Mus musculus Edrf1 – Erythroid differentiation-related factor 1 [Q6GQV7]

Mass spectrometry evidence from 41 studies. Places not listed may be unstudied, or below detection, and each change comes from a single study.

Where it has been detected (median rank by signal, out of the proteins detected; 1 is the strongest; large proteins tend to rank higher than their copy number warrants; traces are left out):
* B cells: rank 2300 of 7500 (1 study)
* 1-cell embryo: rank 1600 of 2500 (1 study)
* spermatogonia: rank 2600 of 5900 (2 studies, 2100 to 3000)
* embryonic stem cells: rank 3400 of 7000 (8 studies, middle half 2900 to 4000)
* MH22a cells: rank 3300 of 6300 (1 study)
* late 1-cell embryo: rank 3100 of 5200 (2 studies, 2700 to 3400)
* round spermatids: rank 3600 of 7000 (1 study)
* MII oocytes: rank 3100 of 5200 (2 studies, 2800 to 3400)
* gastruloids: rank 3200 of 5500 (1 study)
* Th2 cells: rank 3700 of 7200 (1 study)
* testis: rank 4200 of 9500 (2 studies, 2400 to 6100)
* kidney glomerulus: rank 4100 of 8800 (1 study)
* embryo: rank 3300 of 5400 (2 studies, 3100 to 3600)
* spermatocytes: rank 3900 of 7000 (1 study)
* somites: rank 4100 of 7500 (1 study)
* cortical GFP-negative cells: rank 3200 of 4700 (1 study)
* anterior presomitic mesoderm: rank 4200 of 7500 (1 study)
* embryonic fibroblasts: rank 4200 of 7200 (2 studies, 3900 to 4400)
* posterior presomitic mesoderm: rank 4300 of 7400 (1 study)
* blood progenitor cells: rank 4600 of 8300 (1 study)
* CD8+ T cells: rank 4300 of 6800 (1 study)
* activated B cells: rank 4600 of 7800 (2 studies, 4500 to 4700)
* spleen: rank 4800 of 8600 (2 studies, 3700 to 6000)
* primary neurons: rank 6200 of 9200 (1 study)

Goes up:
* primary B cells from mouse lymph nodes, activated in culture; LPS + IL-4 stimulation vs naive: quantified only in LPS + IL-4 (n=3)
* primary B cells from mouse lymph nodes; activated vs naive: 7.6x (n=3)
* CD19+ B cells sorted from lymph nodes of adult C57BL/6 mice; LPS and IL-4 (24 h) vs naive: 9x (n=3)
* splenic CD23+ B cells from mice, purified and stimulated in vitro; TLR9 ligand added vs none, in wild-type B cells stimulated with anti-IgM and anti-CD40: 1.8x (n=4)
* splenic CD23+ B cells from mice, purified and stimulated in vitro; TLR9 ligand added vs none, in Rock1 knockout B cells stimulated with anti-IgM and anti-CD40: 1.8x (n=4)
* B cells purified from lymph nodes of adult C57BL/6 mice; anti-CD40 (40 h) vs naive: 5.2x (n=3)
* B cells purified from lymph nodes of adult C57BL/6 mice; anti-CD40 + IL-4 (40 h) vs naive: 11x (n=3)
* B cells purified from lymph nodes of adult C57BL/6 mice; anti-IgM (40 h) vs naive: 9.4x (n=3)
* B cells purified from lymph nodes of adult C57BL/6 mice; anti-IgM + anti-CD40 (40 h) vs naive: 15x (n=3); this study has 2 more such comparisons
* primary CD4+ T cells from mice transduced with an empty vector; CD3/CD28 activation for 24 h vs non-stimulated, empty vector: 1.8x (n=4)
* primary CD4+ T cells from mice transduced with an empty vector; CD3/CD28 activation for 48 h vs non-stimulated, empty vector: 2x (n=4)
* CD8+ T cells from wild-type mice; CD3/CD28 stimulation for 48 h vs not stimulated, Foxk1 knockout: 4.9x (n=4)
* mouse embryonic fibroblasts and early iPSC colonies during reprogramming with Yamanaka factors; CYLD-deficient vs wild-type, day 4 of reprogramming: 1.7x (n=3)
* mouse embryonic stem cells (E14TG2a) differentiated towards epiblast-like cells; 48 h of epiblast-like cell induction vs untreated: 1.6x (n=4)
* mouse E14Tg2a embryonic stem cells; serum/LIF steady state vs 2iL ground state: 1.5x (n=3)
* mouse E14Tg2a embryonic stem cells; epiblast-like stem cells (72 h) vs 2iL ground state: 1.6x (n=3)
* mouse E14Tg2a embryonic stem cells; 2iL to serum/LIF for 7 days vs 2iL: 1.5x (n=3)
* mouse embryonic stem cell-derived gastruloids; 48 h vs 0 h: 1.6x (n=3)
* kidney of male mice; ischemia-reperfusion injury vs sham, both on control diet: 1.8x (n=3)
* kidney of male mice; ischemia-reperfusion injury vs sham, both on methionine-deprived diet: 1.7x (n=3)
* oocytes isolated from mouse ovaries; postnatal day 15 vs day 10: 5x (n=6)

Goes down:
* primary B cells from mouse lymph nodes, activated in culture; rapamycin vs no rapamycin, both with anti-IgM + anti-CD40 + IL-4: 2.7x (n=3)
* in vitro activated cytotoxic T lymphocytes from mouse, maintained in IL-2; cycloheximide vs none, during 4.5 h anti-CD3 restimulation, Usp30 knockout: 1.6x (n=4)
* cultured early preimplantation embryos of mice; cycloheximide (12 h) vs untreated (12 h): 2.8x (n=2)
* mouse E14 embryonic stem cells; mTOR inhibitor (48 h) vs untreated: 1.7x (n=3)
* mouse embryonic stem cell-derived gastruloids; 120 h vs 0 h: 1.8x (n=3)
* mouse oocytes and preimplantation embryos; late 2-cell embryo vs late 1-cell embryo: 2.5x (n=3)
* oocyte-like cells (mini-oocytes) induced in culture from mouse embryonic stem cells vs fully grown oocytes collected from ovaries of mice; 4F mini-oocytes (day 21) vs in vivo fully grown oocytes: 4x (n=3)
* oocyte-like cells (mini-oocytes) induced in culture from mouse embryonic stem cells vs fully grown oocytes collected from ovaries of mice; 8F mini-oocytes (day 21) vs in vivo fully grown oocytes: 3.6x (n=3)
* spleen of C57BL/6J mice; 4 weeks vs 1 week of age: 1.7x (n=10)
* splenic B cells from adult C57BL/6J mice; fluvastatin pre-treatment vs none, both LPS + IL-4 in cholesterol-free medium: 2.3x (n=4)

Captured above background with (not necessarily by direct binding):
* anti-FLAG pull-downs from Eif4a2-knockout mouse embryonic stem cells; FLAG-Eif4a2 isoform 1 pull-down vs empty FLAG vector: quantified only in Eif4a2 iso1 (n=3)